Cilia- and flagella-associated protein 57 (CFAP57) in Homo sapiens

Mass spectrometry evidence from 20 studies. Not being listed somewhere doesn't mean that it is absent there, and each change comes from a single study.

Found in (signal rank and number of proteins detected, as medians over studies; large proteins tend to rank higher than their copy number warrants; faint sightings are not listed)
- fibroblastic foci	rank 160 of 2700 (1 study)
- left atrium	rank 530 of 5300 (1 study)
- right atrium	rank 690 of 5300 (1 study)
- epithelium overlying fibroblastic foci	rank 670 of 2500 (1 study)
- sperm	rank 840 of 3300 (8 studies, middle half 710 to 990)
- honeycomb cyst airway	rank 900 of 3500 (1 study)
- heart left ventricle	rank 1000 of 4000 (2 studies, 640 to 1400)
- nasal epithelium ALI culture	rank 1200 of 4300 (1 study)
- nasal epithelium ALI culture (Homo sapiens with Severe acute respiratory syndrome coronavirus 2)	rank 1300 of 4300 (1 study)
- small airway	rank 1200 of 2600 (1 study)
- adrenal gland	rank 2300 of 6300 (1 study)
- bronchoalveolar lavage fluid	rank 2000 of 4600 (1 study)
- bronchial epithelial cells	rank 2500 of 3700 (1 study)
- iPSC-derived cardiomyocytes	rank 3200 of 6000 (1 study)
- colorectal tumor	rank 4300 of 10000 (1 study)
- LGG275 astrocytoma cells	rank 3600 of 5300 (1 study)

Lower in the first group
- laser-microdissected epithelial cells from human fallopian tube lesions and high-grade serous carcinoma; STIL vs FOXJ1-negative epithelium: 2.7-fold (n=8)
- laser-microdissected epithelial cells from human fallopian tube lesions and high-grade serous carcinoma; invasive carcinoma vs FOXJ1-negative epithelium: 2.3-fold (n=6)

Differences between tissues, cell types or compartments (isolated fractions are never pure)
- laser-capture microdissected formalin-fixed lung tissue from humans; epithelium overlying fibroblastic foci vs IPF alveoli: 3.6-fold lower (n=11)
- laser-microdissected epithelial cells from human fallopian tube lesions and high-grade serous carcinoma; FOXJ1-positive vs FOXJ1-negative epithelium: 3.7-fold higher (n=25)
- human heart tissue biopsies from patients undergoing mitral valve surgery; left atrium vs left ventricle: 6.7-fold higher (n=3)
- sorted cells of the IDH1-mutant astrocytoma-derived line LGG275 after growth factor withdrawal; CD44-negative GLAST-negative oligodendrocyte-like cells vs CD44-positive GLAST-positive astrocyte-like cells: 2.4-fold higher (n=3)